Sus scrofa carbonic anhydrase 13 (CA13)

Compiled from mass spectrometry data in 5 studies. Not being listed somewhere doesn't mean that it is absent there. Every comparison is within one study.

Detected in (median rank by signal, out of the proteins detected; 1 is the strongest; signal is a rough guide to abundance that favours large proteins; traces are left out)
longissimus dorsi muscle; no. 1800 of 5100 (1 study)
jejunum; no. 1700 of 3500 (1 study)
lung; no. 3100 of 6100 (1 study)
lung; no. 3100 of 4600 (1 study)
pancreas; no. 4300 of 6900 (1 study)

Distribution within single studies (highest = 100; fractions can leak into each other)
jejunum 100, distal colon 38, proximal colon 29

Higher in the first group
longissimus dorsi muscle of large-body Lijiang pigs | 6 months vs 0 months old, large-body Lijiang pigs | 21x (n=3)
longissimus dorsi muscle of small-body Lijiang pigs | 6 months vs 0 months old, small-body Lijiang pigs | 15x (n=3)

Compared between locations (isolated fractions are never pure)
gastrointestinal mucus of adult pig | jejunum vs proximal colon | 3.3x higher (n=3)